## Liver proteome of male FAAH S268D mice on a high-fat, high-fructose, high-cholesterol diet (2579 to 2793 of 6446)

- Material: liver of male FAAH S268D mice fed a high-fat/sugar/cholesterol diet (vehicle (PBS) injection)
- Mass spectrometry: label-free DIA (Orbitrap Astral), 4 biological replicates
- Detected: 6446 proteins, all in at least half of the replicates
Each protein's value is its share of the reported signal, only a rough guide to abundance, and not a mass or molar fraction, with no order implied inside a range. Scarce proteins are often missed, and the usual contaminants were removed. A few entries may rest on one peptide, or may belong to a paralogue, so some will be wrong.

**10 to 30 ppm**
{"gene": "Abcc3", "protein": "ATP-binding cassette sub-family C member 3"}
{"gene": "Abcd1", "protein": "ATP-binding cassette sub-family D member 1"}
{"gene": "Abcf3", "protein": "ATP-binding cassette sub-family F member 3"}
{"gene": "Abcg8", "protein": "ATP-binding cassette sub-family G member 8"}
{"gene": "Abhd12", "protein": "Lysophosphatidylserine lipase ABHD12"}
{"gene": "Abhd6", "protein": "Monoacylglycerol lipase ABHD6"}
{"gene": "Abi1", "protein": "Abl interactor 1"}
{"gene": "Acss3", "protein": "Acyl-CoA synthetase short-chain family member 3, mitochondrial"}
{"gene": "Afg1l", "protein": "AFG1-like ATPase"}
{"gene": "Ahcyl1", "protein": "S-adenosylhomocysteine hydrolase-like protein 1"}
{"gene": "Amdhd2", "protein": "N-acetylglucosamine-6-phosphate deacetylase"}
{"gene": "Ampd2", "protein": "AMP deaminase 2"}
{"gene": "Amy2a5", "protein": "Pancreatic alpha-amylase 2a5"}
{"gene": "Ank1", "protein": "Ankyrin-1"}
{"gene": "Anp32e", "protein": "Acidic leucine-rich nuclear phosphoprotein 32 family member E"}
{"gene": "Ap1s1", "protein": "AP-1 complex subunit sigma-1A"}
{"gene": "Ap3d1", "protein": "AP-3 complex subunit delta-1"}
{"gene": "Apoa5", "protein": "Apolipoprotein A-V"}
{"gene": "Apol9a", "protein": "Apol9a protein"}
{"gene": "Arih1", "protein": "E3 ubiquitin-protein ligase ARIH1"}
{"gene": "Arl6ip5", "protein": "PRA1 family protein 3"}
{"gene": "Armc1", "protein": "Armadillo repeat-containing protein 1"}
{"gene": "Asrgl1", "protein": "Isoaspartyl peptidase/L-asparaginase"}
{"gene": "Atp6v1c1", "protein": "V-type proton ATPase subunit C 1"}
{"gene": "Baiap2", "protein": "BAR/IMD domain-containing adapter protein 2"}
{"gene": "Baz1b", "protein": "Tyrosine-protein kinase BAZ1B"}
{"gene": "Bola3", "protein": "BolA-like protein 3"}
{"gene": "C2", "protein": "Complement C2"}
{"gene": "Cad", "protein": "Multifunctional protein CAD"}
{"gene": "Casp7", "protein": "Caspase-7"}
{"gene": "Ccdc93", "protein": "Coiled-coil domain-containing protein 93"}
{"gene": "Cd2ap", "protein": "CD2-associated protein"}
{"gene": "Cd99", "protein": "CD99 antigen"}
{"gene": "Cdc5l", "protein": "Cell division cycle 5-like protein"}
{"gene": "Chchd4", "protein": "Mitochondrial intermembrane space import and assembly protein 40"}
{"gene": "Chd4", "protein": "Chromodomain-helicase-DNA-binding protein 4"}
{"gene": "Colgalt1", "protein": "Procollagen galactosyltransferase 1"}
{"gene": "Commd3", "protein": "COMM domain-containing protein 3"}
{"gene": "Cops5", "protein": "COP9 signalosome complex subunit 5"}
{"gene": "Copz2", "protein": "Coatomer subunit zeta-2"}
{"gene": "Coq4", "protein": "Ubiquinone biosynthesis protein COQ4 homolog, mitochondrial"}
{"gene": "Coro1a", "protein": "Coronin-1A"}
{"gene": "Cox7a2l", "protein": "Cytochrome c oxidase subunit 7A2-like, mitochondrial"}
{"gene": "Cr1l", "protein": "Complement component receptor 1-like protein"}
{"gene": "Csrp3", "protein": "Cysteine and glycine-rich protein 3"}
{"gene": "Cyfip1", "protein": "Cytoplasmic FMR1-interacting protein 1"}
{"gene": "Cyp4f13", "protein": "Cytochrome P450 CYP4F13"}
{"gene": "Cyp7a1", "protein": "Cytochrome P450 7A1"}
{"gene": "Ddx42", "protein": "ATP-dependent RNA helicase DDX42"}
{"gene": "Dhrs3", "protein": "Short-chain dehydrogenase/reductase 3"}
{"gene": "Dhrs7b", "protein": "Dehydrogenase/reductase SDR family member 7B"}
{"gene": "Dnajc1", "protein": "DnaJ homolog subfamily C member 1"}
{"gene": "Dnajc7", "protein": "DnaJ homolog subfamily C member 7"}
{"gene": "Dpy19l1", "protein": "Protein C-mannosyl-transferase DPY19L1"}
{"gene": "Drg1", "protein": "Developmentally-regulated GTP-binding protein 1"}
{"gene": "Dtd1", "protein": "D-aminoacyl-tRNA deacylase 1"}
{"gene": "Ear2", "protein": "Eosinophil cationic protein 2"}
{"gene": "Ecpas", "protein": "Proteasome adapter and scaffold protein ECM29"}
{"gene": "Eif2b5", "protein": "Translation initiation factor eIF2B subunit epsilon"}
{"gene": "Elac2", "protein": "Zinc phosphodiesterase ELAC protein 2"}
{"gene": "Emc10", "protein": "ER membrane protein complex subunit 10"}
{"gene": "Emc3", "protein": "ER membrane protein complex subunit 3"}
{"gene": "Enpp1", "protein": "Ectonucleotide pyrophosphatase/phosphodiesterase family member 1"}
{"gene": "Epb41l4b", "protein": "Band 4.1-like protein 4B"}
{"gene": "Ermp1", "protein": "Endoplasmic reticulum metallopeptidase 1"}
{"gene": "Esyt1", "protein": "Extended synaptotagmin-1"}
{"gene": "Esyt2", "protein": "Extended synaptotagmin-2"}
{"gene": "Ezr", "protein": "Ezrin"}
{"gene": "Fam107b", "protein": "Protein FAM107B"}
{"gene": "Farp2", "protein": "FERM, ARHGEF and pleckstrin domain-containing protein 2"}
{"gene": "Fhl1", "protein": "Four and a half LIM domains protein 1"}
{"gene": "Flot1", "protein": "Flotillin-1"}
{"gene": "Fndc3a", "protein": "Fibronectin type-III domain-containing protein 3A"}
{"gene": "FRRS1", "protein": "Ferric-chelate reductase 1"}
{"gene": "G6pc1", "protein": "Glucose-6-phosphatase catalytic subunit 1"}
{"gene": "Gabarapl1", "protein": "Gamma-aminobutyric acid receptor-associated protein-like 1"}
{"gene": "Gatd1", "protein": "Glutamine amidotransferase-like class 1 domain-containing protein 1"}
{"gene": "Ggct", "protein": "Gamma-glutamylcyclotransferase"}
{"gene": "Glg1", "protein": "Golgi apparatus protein 1"}
{"gene": "Gpam", "protein": "Glycerol-3-phosphate acyltransferase 1, mitochondrial"}
{"gene": "Gyg1", "protein": "Glycogenin-1"}
{"gene": "Hectd1", "protein": "E3 ubiquitin-protein ligase HECTD1"}
{"gene": "Hgs", "protein": "Hepatocyte growth factor-regulated tyrosine kinase substrate"}
{"gene": "Hmgb3", "protein": "High mobility group protein B3"}
{"gene": "Hmgcs1", "protein": "Hydroxymethylglutaryl-CoA synthase, cytoplasmic"}
{"gene": "Hmox1", "protein": "Heme oxygenase 1"}
{"gene": "Ighg1", "protein": "Ig gamma-1 chain C region, membrane-bound form"}
{"gene": "Ipo4", "protein": "Importin-4"}
{"gene": "Iqgap1", "protein": "Ras GTPase-activating-like protein IQGAP1"}
{"gene": "Itpr1", "protein": "Inositol 1,4,5-trisphosphate-gated calcium channel ITPR1"}
{"gene": "L3hypdh", "protein": "Trans-L-3-hydroxyproline dehydratase"}
{"gene": "Lars2", "protein": "Probable leucine--tRNA ligase, mitochondrial"}
{"gene": "Lcat", "protein": "Phosphatidylcholine-sterol acyltransferase"}
{"gene": "Lin7c", "protein": "Protein lin-7 homolog C"}
{"gene": "Mcat", "protein": "Malonyl-CoA-acyl carrier protein transacylase, mitochondrial"}
{"gene": "Mipep", "protein": "Mitochondrial intermediate peptidase"}
{"gene": "Mlxipl", "protein": "Carbohydrate-responsive element-binding protein"}
{"gene": "Mocos", "protein": "Molybdenum cofactor sulfurase"}
{"gene": "Mrpl13", "protein": "Large ribosomal subunit protein uL13m"}
{"gene": "Mrpl21", "protein": "Large ribosomal subunit protein bL21m"}
{"gene": "Mrpl23", "protein": "Large ribosomal subunit protein uL23m"}
{"gene": "Mrpl40", "protein": "Large ribosomal subunit protein mL40"}
{"gene": "Mrpl44", "protein": "Large ribosomal subunit protein mL44"}
{"gene": "Mrpl49", "protein": "Large ribosomal subunit protein mL49"}
{"gene": "Mrps12", "protein": "Small ribosomal subunit protein uS12m"}
{"gene": "Mrps18b", "protein": "Small ribosomal subunit protein mS40"}
{"gene": "Mrps2", "protein": "Small ribosomal subunit protein uS2m"}
{"gene": "Mrps21", "protein": "Small ribosomal subunit protein bS21m"}
{"gene": "Mrps25", "protein": "Small ribosomal subunit protein mS25"}
{"gene": "Mrps6", "protein": "Small ribosomal subunit protein bS6m"}
{"gene": "Mtfr1l", "protein": "Mitochondrial fission regulator 1-like"}
{"gene": "Mtor", "protein": "Serine/threonine-protein kinase mTOR"}
{"gene": "Ndufa1", "protein": "NADH dehydrogenase [ubiquinone] 1 alpha subcomplex subunit 1"}
{"gene": "Ndufa11", "protein": "NADH dehydrogenase [ubiquinone] 1 alpha subcomplex subunit 11"}
{"gene": "Nek7", "protein": "Serine/threonine-protein kinase Nek7"}
{"gene": "Nherf2", "protein": "Na(+)/H(+) exchange regulatory cofactor NHE-RF2"}
{"gene": "Nhlrc3", "protein": "NHL repeat-containing protein 3"}
{"gene": "Nme3", "protein": "Nucleoside diphosphate kinase 3"}
{"gene": "Nptn", "protein": "Neuroplastin"}
{"gene": "Nr3c1", "protein": "Glucocorticoid receptor"}
{"gene": "Nsun4", "protein": "Sperm head and tail associated protein"}
{"gene": "Nubp2", "protein": "Cytosolic Fe-S cluster assembly factor NUBP2"}
{"gene": "Nudt8", "protein": "Mitochondrial coenzyme A diphosphatase NUDT8"}
{"gene": "Nup155", "protein": "Nuclear pore complex protein Nup155"}
{"gene": "Pex11b", "protein": "Peroxisomal membrane protein 11B"}
{"gene": "Pex3", "protein": "Peroxisomal biogenesis factor 3"}
{"gene": "Pir", "protein": "Pirin"}
{"gene": "Pld3", "protein": "5'-3' exonuclease PLD3"}
{"gene": "Ppp2r5c", "protein": "Serine/threonine-protein phosphatase 2A 56 kDa regulatory subunit gamma isoform"}
{"gene": "Prkag1", "protein": "5'-AMP-activated protein kinase subunit gamma-1"}
{"gene": "Prrc2a", "protein": "Protein PRRC2A"}
{"gene": "Psmb9", "protein": "Proteasome subunit beta type-9"}
{"gene": "Psme4", "protein": "Proteasome activator complex subunit 4"}
{"gene": "Q6PIU9", "protein": "Uncharacterized protein FLJ45252 homolog"}
{"gene": "Rab21", "protein": "Ras-related protein Rab-21"}
{"gene": "Rab24", "protein": "Ras-related protein Rab-24"}
{"gene": "Rab35", "protein": "Ras-related protein Rab-35"}
{"gene": "Rabac1", "protein": "Prenylated Rab acceptor protein 1"}
{"gene": "Rai14", "protein": "Ankycorbin"}
{"gene": "Rap1b", "protein": "Ras-related protein Rap-1b"}
{"gene": "Rbks", "protein": "Ribokinase"}
{"gene": "Rbm17", "protein": "Splicing factor 45"}
{"gene": "Rdh11", "protein": "Retinol dehydrogenase 11"}
{"gene": "Rdh14", "protein": "Retinol dehydrogenase 14"}
{"gene": "Rhot2", "protein": "Mitochondrial Rho GTPase 2"}
{"gene": "Rnf185", "protein": "E3 ubiquitin-protein ligase RNF185"}
{"gene": "Rnf213", "protein": "E3 ubiquitin-protein ligase RNF213"}
{"gene": "Rnf5", "protein": "E3 ubiquitin-protein ligase RNF5"}
{"gene": "Rp1", "protein": "Oxygen-regulated protein 1"}
{"gene": "Rpe", "protein": "Ribulose-phosphate 3-epimerase"}
{"gene": "Rprd1b", "protein": "Regulation of nuclear pre-mRNA domain-containing protein 1B"}
{"gene": "Rufy1", "protein": "RUN and FYVE domain-containing protein 1"}
{"gene": "Rufy3", "protein": "Protein RUFY3"}
{"gene": "Sar1a", "protein": "Small COPII coat GTPase SAR1A"}
{"gene": "Sdc1", "protein": "Syndecan-1"}
{"gene": "Sdhaf2", "protein": "Succinate dehydrogenase assembly factor 2, mitochondrial"}
{"gene": "Sf3b4", "protein": "Splicing factor 3B subunit 4"}
{"gene": "Sh3bgrl3", "protein": "SH3 domain-binding glutamic acid-rich-like protein 3"}
{"gene": "Slc16a1", "protein": "Monocarboxylate transporter 1"}
{"gene": "Slc25a25", "protein": "Mitochondrial adenyl nucleotide antiporter SLC25A25"}
{"gene": "Slc33a1", "protein": "Acetyl-coenzyme A transporter 1"}
{"gene": "Slc3a2", "protein": "Amino acid transporter heavy chain SLC3A2"}
{"gene": "Slc66a2", "protein": "Solute carrier family 66 member 2"}
{"gene": "Slc7a2", "protein": "Cationic amino acid transporter 2"}
{"gene": "Slk", "protein": "STE20-like serine/threonine-protein kinase"}
{"gene": "Smap1", "protein": "Stromal membrane-associated protein 1"}
{"gene": "Smarca2", "protein": "SWI/SNF-related matrix-associated actin-dependent regulator of chromatin subfamily A member 2"}
{"gene": "Smarcc2", "protein": "SWI/SNF complex subunit SMARCC2"}
{"gene": "Smc1a", "protein": "Structural maintenance of chromosomes protein 1A"}
{"gene": "Snap29", "protein": "Synaptosomal-associated protein 29"}
{"gene": "Snrpd1", "protein": "Small nuclear ribonucleoprotein Sm D1"}
{"gene": "Snrpe", "protein": "Small nuclear ribonucleoprotein E"}
{"gene": "Sntb2", "protein": "Beta-2-syntrophin"}
{"gene": "Snw1", "protein": "SNW domain-containing protein 1"}
{"gene": "Snx27", "protein": "Sorting nexin-27"}
{"gene": "Son", "protein": "Protein SON"}
{"gene": "Sorbs3", "protein": "Vinexin"}
{"gene": "Spag9", "protein": "C-Jun-amino-terminal kinase-interacting protein 4"}
{"gene": "Spart", "protein": "Spartin"}
{"gene": "Spryd4", "protein": "SPRY domain-containing protein 4"}
{"gene": "Sptb", "protein": "Spectrin beta chain, erythrocytic"}
{"gene": "Sqstm1", "protein": "Sequestosome-1"}
{"gene": "Srd5a1", "protein": "3-oxo-5-alpha-steroid 4-dehydrogenase 1"}
{"gene": "Stx5", "protein": "Syntaxin-5"}
{"gene": "Stxbp3", "protein": "Syntaxin-binding protein 3"}
{"gene": "Szrd1", "protein": "SUZ RNA-binding domain-containing"}
{"gene": "Tagln", "protein": "Transgelin"}
{"gene": "Tango2", "protein": "Transport and Golgi organization 2 homolog"}
{"gene": "Tat", "protein": "Tyrosine aminotransferase"}
{"gene": "Tax1bp3", "protein": "Tax1-binding protein 3"}
{"gene": "Tbc1d8b", "protein": "TBC1 domain family member 8B"}
{"gene": "Tex52", "protein": "Testis-expressed protein 52"}
{"gene": "Tln2", "protein": "Talin-2"}
{"gene": "Tm7sf2", "protein": "Delta(14)-sterol reductase TM7SF2"}
{"gene": "Tma7", "protein": "Translation machinery-associated protein 7"}
{"gene": "Tmed2", "protein": "Transmembrane emp24 domain-containing protein 2"}
{"gene": "Tmem109", "protein": "Voltage-gated monoatomic cation channel TMEM109"}
{"gene": "Tmem230", "protein": "Transmembrane protein 230"}
{"gene": "Uba2", "protein": "SUMO-activating enzyme subunit 2"}
{"gene": "Ube2g1", "protein": "Ubiquitin-conjugating enzyme E2 G1"}
{"gene": "Ube2v2", "protein": "Ubiquitin-conjugating enzyme E2 variant 2"}
{"gene": "Ube4a", "protein": "Ubiquitin conjugation factor E4 A"}
{"gene": "Ubxn4", "protein": "UBX domain-containing protein 4"}
{"gene": "Ufsp2", "protein": "Ufm1-specific protease 2"}
{"gene": "Uros", "protein": "Uroporphyrinogen-III synthase"}
{"gene": "Usp15", "protein": "Ubiquitin carboxyl-terminal hydrolase 15"}
{"gene": "Utrn", "protein": "Utrophin"}
{"gene": "Vamp2", "protein": "Vesicle-associated membrane protein 2"}
{"gene": "Vps11", "protein": "Vacuolar protein sorting-associated protein 11 homolog"}
{"gene": "Vps36", "protein": "Vacuolar protein-sorting-associated protein 36"}
{"gene": "Washc5", "protein": "WASH complex subunit 5"}
{"gene": "Xpo1", "protein": "Exportin-1"}
{"gene": "Yme1l1", "protein": "ATP-dependent zinc metalloprotease YME1L1"}
{"gene": "Zbtb8os", "protein": "Protein archease"}
{"gene": "Zc3h14", "protein": "Zinc finger CCCH domain-containing protein 14"}